# Oryza sativa Os06g0714100 NADH dehydrogenase [ubiquinone] 1 beta subcomplex subunit 9

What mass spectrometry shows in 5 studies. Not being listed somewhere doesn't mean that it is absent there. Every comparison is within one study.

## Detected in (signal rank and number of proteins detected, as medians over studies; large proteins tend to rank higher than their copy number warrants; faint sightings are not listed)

- cultured cells — no. 690 of 1900 (1 study)
- seed — no. 2300 of 6000 (1 study)
- seedling — no. 2300 of 4200 (1 study)
- leaf — no. 3500 of 7800 (3 studies, 510 to 3500)

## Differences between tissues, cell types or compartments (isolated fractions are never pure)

- seed vs leaf, in Oryza sativa: 1.6x higher (n=3)